== HisRS – histidine--tRNA ligase, Drosophila melanogaster [Q9VWT1] ==

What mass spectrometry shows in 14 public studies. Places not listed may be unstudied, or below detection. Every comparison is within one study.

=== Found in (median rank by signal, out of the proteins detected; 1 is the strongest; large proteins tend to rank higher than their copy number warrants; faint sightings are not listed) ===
- embryo	no. 330 of 1600 (1 study)
- S2R+ cells	no. 540 of 4200 (1 study)
- S2 cells (Drosophila melanogaster with Cricket paralysis virus)	no. 410 of 1400 (1 study)
- S2 cells	no. 420 of 1400 (1 study)
- prepupa	no. 1000 of 6900 (1 study)
- testis	no. 1500 of 5700 (1 study)
- larva	no. 1500 of 5100 (2 studies, 900 to 2000)
- midgut	no. 1100 of 2400 (1 study)
- head	no. 1800 of 5300 (3 studies, 1500 to 2100)
- flight muscle	no. 1200 of 2200 (1 study)

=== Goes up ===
- dissected guts of adult female Drosophila melanogaster | P. entomophila infection (16 h) vs uninfected | 2.2× (n=5)

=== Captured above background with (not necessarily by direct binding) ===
- oligo-dT polyA+ RNA pull-downs from Drosophila S2 cells | formaldehyde crosslinked vs non-crosslinked | 4.9× (n=3)

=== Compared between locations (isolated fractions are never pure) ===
- Drosophila melanogaster | jump muscle vs flight muscle | 1.3× lower (n=2)